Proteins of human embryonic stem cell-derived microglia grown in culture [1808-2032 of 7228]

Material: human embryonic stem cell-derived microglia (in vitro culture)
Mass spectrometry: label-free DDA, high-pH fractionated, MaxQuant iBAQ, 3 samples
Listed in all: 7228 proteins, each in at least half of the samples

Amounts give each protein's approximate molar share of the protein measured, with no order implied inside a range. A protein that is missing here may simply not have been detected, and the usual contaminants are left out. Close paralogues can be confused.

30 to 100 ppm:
ABRAXAS2 [Q15018]
ACOT7 [O00154]
AFG3L2 [Q9Y4W6]
AGFG1 [P52594]
AIP [O00170]
ALOX5 [P09917]
AP2B1 [P63010]
APOD [P05090]
APPL1 [Q9UKG1]
ARHGAP17 [Q68EM7]
ARHGEF2 [Q92974]
ATP2B4 [P23634]
BAG6 [P46379]
BCL2L13 [Q9BXK5]
BIN2 [Q9UBW5]
BRI3 [O95415]
BRIX1 [Q8TDN6]
BROX [Q5VW32]
C11orf54 [Q9H0W9]
CC2D1A [Q6P1N0]
CCDC47 [Q96A33]
CCDC6 [Q16204]
CCDC93 [Q567U6]
CDK1 [P06493]
CDS2 [O95674]
CES1 [P23141]
CIAO2A [Q9H5X1]
CMAS [Q8NFW8]
CMTM6 [Q9NX76]
COMMD4 [Q9H0A8]
COPS2 [P61201]
CPSF6 [Q16630]
CRKL [P46109]
CRYBB1 [P53674]
CTNND1 [O60716]
CUL2 [Q13617]
CYP27A1 [Q02318]
DAP3 [P51398]
DDI2 [Q5TDH0]
DERL1 [Q9BUN8]
DIABLO [Q9NR28]
DOCK2 [Q92608]
DOK3 [Q7L591]
DYNLL2 [Q96FJ2]
ECI1 [P42126]
EIF1AD [Q8N9N8]
EIF4G2 [P78344]
EIPR1 [Q53HC9]
ELMO2 [Q96JJ3]
EMC1 [Q8N766]
EMC6 [Q9BV81]
EMC8 [O43402]
ENG [P17813]
ENTPD1 [P49961]
ERH [P84090]
F11R [Q9Y624]
FAF2 [Q96CS3]
FARSA [Q9Y285]
FEN1 [P39748]
FKBP5 [Q13451]
FUNDC2 [Q9BWH2]
GALNS [P34059]
GCLM [P48507]
GDF15 [Q99988]
GFM1 [Q96RP9]
GGA2 [Q9UJY4]
GIMAP1 [Q8WWP7]
GIPC1 [O14908]
GLIPR1 [P48060]
GMIP [Q9P107]
GMPPA [Q96IJ6]
GSTM2 [P28161]
GTF2I [P78347]
H1-1 [Q02539]
HCCS [P53701]
HLA-C [P10321]
HLA-E [P13747]
HNRNPH2 [P55795]
HSDL2 [Q6YN16]
HTATIP2 [Q9BUP3]
IAH1 [Q2TAA2]
IDE [P14735]
IDH3B [O43837]
INPP5D [Q92835]
IPO5 [O00410]
ISOC1 [Q96CN7]
ITGAL [P20701]
KPNA1 [P52294]
KPNA6 [O60684]
KYAT3 [Q6YP21]
LACC1 [Q8IV20]
LAIR1 [Q6GTX8]
LIMD2 [Q9BT23]
LPP [Q93052]
LSM4 [Q9Y4Z0]
LXN [Q9BS40]
LYZ [P61626]
MAPRE2 [Q15555]
MBNL1 [Q9NR56]
MCCC1 [Q96RQ3]
MELTF [P08582]
MEMO1 [Q9Y316]
METAP1 [P53582]
MPI [P34949]
MPP1 [Q00013]
MRPL14 [Q6P1L8]
MRPL15 [Q9P015]
MRPL32 [Q9BYC8]
MRPS23 [Q9Y3D9]
MRPS34 [P82930]
MTHFD1L [Q6UB35]
MTHFD2 [P13995]
MVD [P53602]
MYADM [Q96S97]
NAA10 [P41227]
NAA15 [Q9BXJ9]
NCLN [Q969V3]
NDRG3 [Q9UGV2]
NDUFS4 [O43181]
NDUFV3 [P56181]
NHLRC3 [Q5JS37]
NHP2 [Q9NX24]
NLN [Q9BYT8]
NPTN [Q9Y639]
NRBP1 [Q9UHY1]
NRP1 [O14786]
NSDHL [Q15738]
NT5C [Q8TCD5]
NTPCR [Q9BSD7]
NUBP1 [P53384]
NUDCD2 [Q8WVJ2]
NUDT3 [O95989]
NUDT9 [Q9BW91]
OXA1L [Q15070]
P0DOX7 (Immunoglobulin kappa light chain)
PABPC4 [Q13310]
PDE12 [Q6L8Q7]
PHF5A [Q7RTV0]
PITHD1 [Q9GZP4]
PLXDC2 [Q6UX71]
PMVK [Q15126]
PPIH [O43447]
PPIL3 [Q9H2H8]
PPM1G [O15355]
PPME1 [Q9Y570]
PPP1CB [P62140]
PPP3CA [Q08209]
PPP5C [P53041]
PRKAG1 [P54619]
PRMT5 [O14744]
PTGES2 [Q9H7Z7]
PTPRE [P23469]
RAB29 [O14966]
RABAC1 [Q9UI14]
RABGGTA [Q92696]
RAD23A [P54725]
RBM47 [A0AV96]
RCN2 [Q14257]
RFTN1 [Q14699]
RNF13 [O43567]
RPA1 [P27694]
RPA3 [P35244]
RPRD1B [Q9NQG5]
RPS6KA3 [P51812]
RRAS [P10301]
SAFB2 [Q14151]
SCAMP1 [O15126]
SCD [O00767]
SCO1 [O75880]
SDF2 [Q99470]
SEC23A [Q15436]
SEC24C [P53992]
SELENOF [O60613]
SH3PXD2B [A1X283]
SIGMAR1 [Q99720]
SLC27A3 [Q5K4L6]
SLC39A7 [Q92504]
SLC7A7 [Q9UM01]
SLK [Q9H2G2]
SMNDC1 [O75940]
SNRNP200 [O75643]
SNRPB2 [P08579]
SNX18 [Q96RF0]
SRC [P12931]
SRSF9 [Q13242]
SURF4 [O15260]
SYNJ2BP [P57105]
TACO1 [Q9BSH4]
TAOK3 [Q9H2K8]
TAPBP [O15533]
THOP1 [P52888]
TIMM44 [O43615]
TIMM50 [Q3ZCQ8]
TIMP1 [P01033]
TIMP2 [P16035]
TM9SF2 [Q99805]
TM9SF4 [Q92544]
TMEM126A [Q9H061]
TMEM165 [Q9HC07]
TMEM167A [Q8TBQ9]
TMEM43 [Q9BTV4]
TMT1B [Q6UX53]
TMX3 [Q96JJ7]
TNPO1 [Q92973]
TOP1 [P11387]
TOR1AIP2 [Q8NFQ8]
TRAPPC2L [Q9UL33]
TREM2 [Q9NZC2]
TSPO [P30536]
TTLL12 [Q14166]
TUBB2A [Q13885]
TUBG1/TUBG2 [P23258]
UBXN1 [Q04323]
UBXN6 [Q9BZV1]
UFD1 [Q92890]
UMPS [P11172]
UPF1 [Q92900]
VBP1 [P61758]
VPS16 [Q9H269]
VPS35L [Q7Z3J2]
VPS4A [Q9UN37]
WASH3P/WASH2P/WASHC1 [C4AMC7]
WASHC2C [Q9Y4E1]
WDFY4 [Q6ZS81]
ZC3HAV1 [Q7Z2W4]